Title: Proteins of the membrane-enriched fraction of wild-type Synechocystis sp. PCC 6803 (rows 1–324 of 1620)

Synechocystis sp. PCC 6803 is a unicellular cyanobacterium and a model organism for oxygenic photosynthesis. Wild-type cells were grown photoautotrophically in BG11 mineral medium under continuous light and broken mechanically. A membrane-enriched fraction was collected from the extract as the pellet after high-speed centrifugation, and proteins were quantified on an absolute molar scale against a spiked-in standard.

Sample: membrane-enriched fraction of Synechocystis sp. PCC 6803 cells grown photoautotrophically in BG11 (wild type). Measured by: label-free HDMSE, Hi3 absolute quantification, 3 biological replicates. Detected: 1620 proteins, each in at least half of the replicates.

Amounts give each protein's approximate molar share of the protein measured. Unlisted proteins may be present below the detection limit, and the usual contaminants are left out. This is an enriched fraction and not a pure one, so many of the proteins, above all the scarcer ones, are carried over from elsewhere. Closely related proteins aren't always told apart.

1. cpcA C-phycocyanin alpha subunit  39000 ppm
2. cpcC1 Phycobilisome 32.1 kDa linker polypeptide, phycocyanin-associated, rod 1  26000 ppm
3. slr0600 Slr0600 protein  20000 ppm
4. tuf Elongation factor Tu  14000 ppm
5. psaF Photosystem I reaction center subunit III  13000 ppm
6. cpcB C-phycocyanin beta subunit  13000 ppm
7. slr1841 Slr1841 protein  13000 ppm
8. psaD Photosystem I reaction center subunit II  12000 ppm
9. apcE Phycobiliprotein ApcE  12000 ppm
10. psaC Photosystem I iron-sulfur center  12000 ppm
11. apcB Allophycocyanin beta chain  11000 ppm
12. psaA Photosystem I P700 chlorophyll a apoprotein A1  9300 ppm
13. cpcG Phycobilisome rod-core linker polypeptide CpcG  8200 ppm
14. psaL Photosystem I reaction center subunit XI  7700 ppm
15. psbB Photosystem II CP47 reaction center protein  7700 ppm
16. psbC Photosystem II CP43 reaction center protein  7500 ppm
17. cpcC2 Phycobilisome 32.1 kDa linker polypeptide, phycocyanin-associated, rod 2  7100 ppm
18. sll1338 Sll1338 protein  7100 ppm
19. cbbS Ribulose bisphosphate carboxylase small subunit  6900 ppm
20. psbD Photosystem II D2 protein  6700 ppm
21. slr1908 Slr1908 protein  6700 ppm
22. psaB Photosystem I P700 chlorophyll a apoprotein A2  6700 ppm
23. atpD ATP synthase subunit beta  6500 ppm
24. psbA2/psbA1 Photosystem II protein D1 2  6200 ppm
25. cbbL Ribulose bisphosphate carboxylase large chain  6000 ppm
26. apcA Allophycocyanin alpha chain  6000 ppm
27. nrtA Nitrate/nitrite binding protein NrtA  5900 ppm
28. amiC Negative aliphatic amidase regulator  5900 ppm
29. psaE Photosystem I reaction center subunit IV  5500 ppm
30. atpA ATP synthase subunit alpha  5500 ppm
31. ccmK2 Carboxysome shell protein CcmK2  5200 ppm
32. gap2 Glyceraldehyde-3-phosphate dehydrogenase 2  5100 ppm
33. slr2094 D-fructose 1,6-bisphosphatase class 2/sedoheptulose 1,7-bisphosphatase  5000 ppm
34. sir Sulfite reductase [ferredoxin]  4900 ppm
35. groEL1 Chaperonin GroEL 1  4900 ppm
36. psbE Cytochrome b559 subunit alpha  4900 ppm
37. sucC Succinate--CoA ligase  4800 ppm
38. petA Cytochrome f  4800 ppm
39. fbaA Fructose-bisphosphate aldolase class 2  4700 ppm
40. tktA Transketolase  4600 ppm
41. sll1621 Peroxiredoxin sll1621  4600 ppm
42. glnB Nitrogen regulatory protein P-II  4300 ppm
43. petH Ferredoxin--NADP reductase  4100 ppm
44. apcD Allophycocyanin subunit alpha-B  4100 ppm
45. ccmM Carboxysome assembly protein CcmM  4100 ppm
46. slr1963 Orange carotenoid-binding protein  4000 ppm
47. slr0380 Slr0380 protein  3800 ppm
48. sll0518 Sll0518 protein  3800 ppm
49. slr0483 Slr0483 protein  3800 ppm
50. prk Phosphoribulokinase  3700 ppm
51. pgk Phosphoglycerate kinase  3700 ppm
52. groEL2 Chaperonin GroEL 2  3600 ppm
53. atpH ATP synthase subunit delta  3500 ppm
54. cpcD Phycobilisome 8.9 kDa linker polypeptide, phycocyanin-associated, rod  3500 ppm
55. menB 1_4-dihydroxy-2-naphthoyl-CoA synthase  3400 ppm
56. slr0244 Slr0244 protein  3200 ppm
57. lexA Transcription regulator LexA  3100 ppm
58. dnaK2 Chaperone protein DnaK2  3100 ppm
59. slr1198 Rehydrin  3000 ppm
60. rpsC Small ribosomal subunit protein uS3  3000 ppm
61. fusA Elongation factor G 1  3000 ppm
62. sll0822 Sll0822 protein  3000 ppm
63. slr1740 Extracellular solute-binding protein  2900 ppm
64. slr2048 Slr2048 protein  2900 ppm
65. ccmK1 Carboxysome shell protein CcmK1  2800 ppm
66. apcF Allophycocyanin subunit beta-18  2800 ppm
67. rplK Large ribosomal subunit protein uL11  2800 ppm
68. hpf Ribosome hibernation promotion factor  2800 ppm
69. rpsB Small ribosomal subunit protein uS2  2700 ppm
70. ilvC Ketol-acid reductoisomerase (NADP(+))  2700 ppm
71. psbQ CyanoQ  2700 ppm
72. sll0654 Alkaline phosphatase  2600 ppm
73. sll1130 Sll1130 protein  2600 ppm
74. pstS Phosphate-binding protein  2500 ppm
75. tsf Elongation factor Ts  2500 ppm
76. sll0036 Uncharacterized protein sll0036  2500 ppm
77. sll1106 Sll1106 protein  2500 ppm
78. serA D-3-phosphoglycerate dehydrogenase  2400 ppm
79. rpoA DNA-directed RNA polymerase subunit alpha  2400 ppm
80. slr2018 Slr2018 protein  2400 ppm
81. psb27 Photosystem II lipoprotein Psb27  2400 ppm
82. pnp Polyribonucleotide nucleotidyltransferase  2300 ppm
83. rplA Large ribosomal subunit protein uL1  2300 ppm
84. rplE Large ribosomal subunit protein uL5  2300 ppm
85. rps1A Small ribosomal subunit protein bS1A  2300 ppm
86. sll0072 Sll0072 protein  2200 ppm
87. slr0583 Slr0583 protein  2200 ppm
88. chlP Geranylgeranyl diphosphate reductase  2200 ppm
89. por Light-dependent protochlorophyllide reductase  2200 ppm
90. petB Cytochrome b6  2200 ppm
91. rpoB DNA-directed RNA polymerase subunit beta  2100 ppm
92. argG Argininosuccinate synthase  2100 ppm
93. slr1223 Epimerase family protein slr1223  2100 ppm
94. psb28 Photosystem II reaction center Psb28 protein  2100 ppm
95. uvrD ATP-dependent DNA helicase  2000 ppm
96. sll1399 Sll1399 protein  2000 ppm
97. mfd Transcription-repair-coupling factor  2000 ppm
98. odhB Dihydrolipoamide acetyltransferase component of pyruvate dehydrogenase complex  2000 ppm
99. atpG ATP synthase gamma chain  1900 ppm
100. sqdB Sulfolipid biosynthesis protein SqdB  1900 ppm
101. moeB Molybdopterin biosynthesis MoeB protein  1900 ppm
102. rplW Large ribosomal subunit protein uL23  1900 ppm
103. ndhH NAD(P)H-quinone oxidoreductase subunit H  1900 ppm
104. pyrE Orotate phosphoribosyltransferase  1900 ppm
105. rpsJ Small ribosomal subunit protein uS10  1900 ppm
106. slr0401 Spermidine/putrescine-binding periplasmic protein  1800 ppm
107. alaS Alanine--tRNA ligase  1800 ppm
108. atpF ATP synthase subunit b  1800 ppm
109. plsX Phosphate acyltransferase  1800 ppm
110. rplB Large ribosomal subunit protein uL2  1800 ppm
111. cpcL Photosystem I-associated linker protein CpcL  1800 ppm
112. clpR Putative ATP-dependent Clp protease proteolytic subunit-like  1800 ppm
113. tal Transaldolase  1800 ppm
114. sll0471 Sll0471 protein  1700 ppm
115. rplF Large ribosomal subunit protein uL6  1700 ppm
116. glnN Glutamate--ammonia ligase  1700 ppm
117. rpsE Small ribosomal subunit protein uS5  1700 ppm
118. rpoC1 DNA-directed RNA polymerase subunit gamma  1700 ppm
119. psbO Photosystem II extrinsic protein O  1700 ppm
120. slr1506 Slr1506 protein  1700 ppm
121. thiC Phosphomethylpyrimidine synthase  1700 ppm
122. slr0552 Slr0552 protein  1700 ppm
123. clpC ATP-dependent Clp protease regulatory subunit  1700 ppm
124. gatB Aspartyl/glutamyl-tRNA(Asn/Gln) amidotransferase subunit B  1600 ppm
125. rpsK Small ribosomal subunit protein uS11  1600 ppm
126. atpF2 ATP synthase subunit b'  1600 ppm
127. rpoC2 DNA-directed RNA polymerase subunit beta'  1600 ppm
128. slr0947 OmpR subfamily  1600 ppm
129. petC2 Cytochrome b6-f complex iron-sulfur subunit 2  1600 ppm
130. zwf Glucose-6-phosphate 1-dehydrogenase  1600 ppm
131. psbH Photosystem II reaction center protein H  1600 ppm
132. ndhJ NAD(P)H-quinone oxidoreductase subunit J  1600 ppm
133. sll1873 Sll1873 protein  1600 ppm
134. ssl2874 Putative regulatory protein ssl2874  1600 ppm
135. rplC Large ribosomal subunit protein uL3  1500 ppm
136. petD Cytochrome b6-f complex subunit 4  1500 ppm
137. rpsG Small ribosomal subunit protein uS7  1500 ppm
138. sll0529 Sll0529 protein  1500 ppm
139. rplL Large ribosomal subunit protein bL12  1500 ppm
140. polA DNA polymerase I  1500 ppm
141. ppa Inorganic pyrophosphatase  1400 ppm
142. sll0359 Sll0359 protein  1400 ppm
143. rplI Large ribosomal subunit protein bL9  1400 ppm
144. htpG Chaperone protein HtpG  1400 ppm
145. slr1261 Uncharacterized protein slr1261  1400 ppm
146. serS Serine--tRNA ligase  1400 ppm
147. glnA Glutamine synthetase  1300 ppm
148. pilJ PilJ protein  1300 ppm
149. slr1305 Regulatory components of sensory transduction system  1300 ppm
150. hemF Oxygen-dependent coproporphyrinogen-III oxidase  1300 ppm
151. metG Methionine--tRNA ligase  1300 ppm
152. rpsR Small ribosomal subunit protein bS18  1300 ppm
153. rplY Large ribosomal subunit protein bL25  1300 ppm
154. clpP3 Probable ATP-dependent Clp protease proteolytic subunit 3  1300 ppm
155. pdhA Pyruvate dehydrogenase E1 component subunit alpha  1200 ppm
156. ycf4 Photosystem I assembly protein Ycf4  1200 ppm
157. psbY Photosystem II reaction center protein Y  1200 ppm
158. glyA Serine hydroxymethyltransferase  1200 ppm
159. hofG General secretion pathway protein G  1200 ppm
160. rpsI Small ribosomal subunit protein uS9  1200 ppm
161. purB Adenylosuccinate lyase  1200 ppm
162. ftsH4 ATP-dependent zinc metalloprotease FtsH 4  1200 ppm
163. gspD General secretion pathway protein D  1200 ppm
164. rnc2 Ribonuclease 3 2  1200 ppm
165. gnd 6-phosphogluconate dehydrogenase, decarboxylating  1200 ppm
166. rplR Large ribosomal subunit protein uL18  1200 ppm
167. sll0227 Probable peptidyl-prolyl cis-trans isomerase sll0227  1200 ppm
168. slr0086 Slr0086 protein  1200 ppm
169. rplM Large ribosomal subunit protein uL13  1200 ppm
170. argS Arginine--tRNA ligase  1200 ppm
171. slr0420 Slr0420 protein  1100 ppm
172. yidC Membrane protein insertase YidC  1100 ppm
173. sat Sulfate adenylyltransferase  1100 ppm
174. glgB 1,4-alpha-glucan branching enzyme GlgB  1100 ppm
175. rpsP Small ribosomal subunit protein bS16  1100 ppm
176. obg GTPase Obg  1100 ppm
177. hemE Uroporphyrinogen decarboxylase  1100 ppm
178. slr1780 Ycf54-like protein  1100 ppm
179. rplN Large ribosomal subunit protein uL14  1100 ppm
180. pgm Phosphoglucomutase  1100 ppm
181. rplV Large ribosomal subunit protein uL22  1100 ppm
182. sll0576 HrEpiB  1100 ppm
183. slr1270 Slr1270 protein  1100 ppm
184. trxA Thioredoxin  1100 ppm
185. ccmA Carboxysome formation protein  1100 ppm
186. rplP Large ribosomal subunit protein uL16  1100 ppm
187. gatA Glutamyl-tRNA(Gln) amidotransferase subunit A  1100 ppm
188. ftsH2 ATP-dependent zinc metalloprotease FtsH 2  1100 ppm
189. rpsM Small ribosomal subunit protein uS13  1000 ppm
190. rplD Large ribosomal subunit protein uL4  1000 ppm
191. nusA Transcription termination/antitermination protein NusA  1000 ppm
192. hemL Glutamate-1-semialdehyde 2,1-aminomutase  1000 ppm
193. slr1128 Uncharacterized protein slr1128  1000 ppm
194. pdhB Pyruvate dehydrogenase E1 beta subunit  1000 ppm
195. rplX Large ribosomal subunit protein uL24  1000 ppm
196. ndhA NAD(P)H-quinone oxidoreductase subunit 1  1000 ppm
197. hup DNA-binding protein HU  1000 ppm
198. slr1852 Slr1852 protein  1000 ppm
199. rplU Large ribosomal subunit protein bL21  990 ppm
200. slr1102 Slr1102 protein  980 ppm
201. acsF1/acsF2 Magnesium-protoporphyrin IX monomethyl ester [oxidative] cyclase 1  980 ppm
202. ruvB Holliday junction branch migration complex subunit RuvB  970 ppm
203. sll1390 Sll1390 protein  970 ppm
204. ndhI NAD(P)H-quinone oxidoreductase subunit I  970 ppm
205. rpsH Small ribosomal subunit protein uS8  970 ppm
206. nrtC Nitrate import ATP-binding protein NrtC  970 ppm
207. ndhK1 NAD(P)H-quinone oxidoreductase subunit K 1  960 ppm
208. sll0272 Sll0272 protein  950 ppm
209. sll7090 Uncharacterized protein  950 ppm
210. psbV Photosystem II extrinsic protein V  950 ppm
211. folE GTP cyclohydrolase 1  950 ppm
212. ftsH3 ATP-dependent zinc metalloprotease FtsH 3  950 ppm
213. ycf48 Photosystem II assembly lipoprotein Ycf48  950 ppm
214. carB Carbamoyl phosphate synthase large chain  940 ppm
215. nrtD Nitrate transport protein NrtD  940 ppm
216. slr0565 Slr0565 protein  940 ppm
217. purH Bifunctional purine biosynthesis protein PurH  930 ppm
218. rpmC Large ribosomal subunit protein uL29  920 ppm
219. slr1661 Slr1661 protein  920 ppm
220. adk1 Adenylate kinase 1  910 ppm
221. sll1563 Sll1563 protein  910 ppm
222. murD UDP-N-acetylmuramoylalanine--D-glutamate ligase  900 ppm
223. atpC ATP synthase epsilon chain  900 ppm
224. rpmA Large ribosomal subunit protein bL27  890 ppm
225. hemC Porphobilinogen deaminase  890 ppm
226. cysC Probable adenylyl-sulfate kinase  890 ppm
227. purA Adenylosuccinate synthetase  880 ppm
228. ccmK4 Carboxysome shell protein CcmK4  870 ppm
229. slr1704 Slr1704 protein  870 ppm
230. ndhO NAD(P)H-quinone oxidoreductase subunit O  870 ppm
231. pyrR Bifunctional protein PyrR  870 ppm
232. eno Enolase  860 ppm
233. minD Septum site-determining protein MinD  860 ppm
234. metK S-adenosylmethionine synthase  850 ppm
235. slr6012 Slr6012 protein  850 ppm
236. ftsZ Cell division protein FtsZ  850 ppm
237. opcA Putative OxPP cycle protein OpcA  850 ppm
238. mutS DNA mismatch repair protein MutS  840 ppm
239. pheT Phenylalanine--tRNA ligase beta subunit  840 ppm
240. secE Protein translocase subunit SecE  830 ppm
241. rpsN Small ribosomal subunit protein uS14  830 ppm
242. chlI Magnesium-chelatase subunit ChlI  830 ppm
243. hemB Delta-aminolevulinic acid dehydratase  830 ppm
244. fabI Enoyl-[acyl-carrier-protein] reductase [NADH] FabI  820 ppm
245. psbF Cytochrome b559 subunit beta  820 ppm
246. sll0470 Sll0470 protein  820 ppm
247. nirA Ferredoxin--nitrite reductase  810 ppm
248. hlyB HlyB family  810 ppm
249. ispG 4-hydroxy-3-methylbut-2-en-1-yl diphosphate synthase (ferredoxin)  810 ppm
250. ahcY Adenosylhomocysteinase  810 ppm
251. valS Valine--tRNA ligase  810 ppm
252. rplJ Large ribosomal subunit protein uL10  810 ppm
253. gst1 Glutathione S-transferase  800 ppm
254. slr1385 Slr1385 protein  800 ppm
255. pyk2 Pyruvate kinase 2  800 ppm
256. thrC Threonine synthase  800 ppm
257. ssr2998 Ssr2998 protein  800 ppm
258. slr2024 CheY subfamily  800 ppm
259. sll1654 Universal stress protein Sll1654  790 ppm
260. pilT Twitching motility protein  790 ppm
261. rpsF Small ribosomal subunit protein bS6  790 ppm
262. slr1251 Peptidyl-prolyl cis-trans isomerase slr1251  790 ppm
263. sll1665 Sll1665 protein  780 ppm
264. rps1b Small ribosomal subunit protein bS1B  780 ppm
265. nadE Glutamine-dependent NAD(+) synthetase  780 ppm
266. IAP75 Chloroplast import-associated channel IAP75  780 ppm
267. sll1396 Sll1396 protein  780 ppm
268. rnj Ribonuclease J  770 ppm
269. rpmB Large ribosomal subunit protein bL28  770 ppm
270. rplO Large ribosomal subunit protein uL15  770 ppm
271. rplS Large ribosomal subunit protein bL19  770 ppm
272. ychF Ribosome-binding ATPase YchF  760 ppm
273. mscL Large-conductance mechanosensitive channel  760 ppm
274. ilvH Acetolactate synthase small subunit  760 ppm
275. sll0041 Putative methyl-accepting chemotaxis protein sll0041  760 ppm
276. rpsL Small ribosomal subunit protein uS12  760 ppm
277. secD Protein translocase subunit SecD  750 ppm
278. tig Trigger factor  750 ppm
279. cphA Cyanophycin synthetase  750 ppm
280. pbsA1 Heme oxygenase 1  750 ppm
281. secA Protein translocase subunit SecA  740 ppm
282. acnB Aconitate hydratase B  740 ppm
283. rpiA Ribose-5-phosphate isomerase A  740 ppm
284. atpB ATP synthase subunit a  730 ppm
285. fcl GDP-L-fucose synthase  730 ppm
286. rpsD Small ribosomal subunit protein uS4  730 ppm
287. drgA Protein DrgA  730 ppm
288. slr0073 Sensory transduction histidine kinase  730 ppm
289. dfa1 Diflavin flavoprotein A 1  720 ppm
290. comB Probable 2-phosphosulfolactate phosphatase  720 ppm
291. slr1763 Slr1763 protein  720 ppm
292. slr0013 Slr0013 protein  720 ppm
293. sll7087 CRISPR type III-associated protein domain-containing protein  710 ppm
294. sll1559 Soluble hydrogenase 42 kD subunit  710 ppm
295. ycf46 Ycf46 protein  710 ppm
296. slr0075 Probable ATP-dependent transporter slr0075  710 ppm
297. gshB Glutathione synthetase  710 ppm
298. slr0374 Cell division cycle protein  700 ppm
299. rfbB dTDP-glucose 4-6-dehydratase  700 ppm
300. trpA Tryptophan synthase alpha chain  700 ppm
301. slr1619 Slr1619 protein  700 ppm
302. guaA GMP synthase [glutamine-hydrolyzing]  700 ppm
303. aspS Aspartate--tRNA(Asp/Asn) ligase  700 ppm
304. slr0667 Slr0667 protein  690 ppm
305. infB Translation initiation factor IF-2  690 ppm
306. clpP1 ATP-dependent Clp protease proteolytic subunit 1  690 ppm
307. cphB Cyanophycinase  690 ppm
308. sigC Probable RNA polymerase sigma-C factor  690 ppm
309. rplQ Large ribosomal subunit protein bL17  690 ppm
310. rfbD GDP-mannose 4_6-dehydratase  690 ppm
311. sll0659 Sll0659 protein  690 ppm
312. sodB Superoxide dismutase [Fe]  680 ppm
313. sll0208 Aldehyde decarbonylase  680 ppm
314. nucH Extracellular nuclease  680 ppm
315. flpA Protein FLAP1 homolog A  680 ppm
316. psaK2 Photosystem I reaction center subunit PsaK 2  670 ppm
317. ndhN NAD(P)H-quinone oxidoreductase subunit N  670 ppm
318. apcC Phycobilisome 7.8 kDa linker polypeptide, allophycocyanin-associated, core  670 ppm
319. pstB2 Phosphate import ATP-binding protein PstB 2  670 ppm
320. sll1830 Sll1830 protein  670 ppm
321. slr0670 Slr0670 protein  660 ppm
322. katG Catalase-peroxidase  660 ppm
323. rpsQ Small ribosomal subunit protein uS17  660 ppm
324. dapL LL-diaminopimelate aminotransferase  660 ppm

Phycobilisome proteins (phycocyanin subunits, linkers and allophycocyanin) and photosystem I and II core subunits dominate the top of the list, as expected for a pellet rich in thylakoid membranes with their attached light-harvesting antennae. Soluble and particulate proteins such as elongation factor Tu, RuBisCO and carboxysome components are also abundant, so the fraction is enriched rather than purely membrane. Values are each protein's share of the summed molar amount in the fraction, not absolute amounts.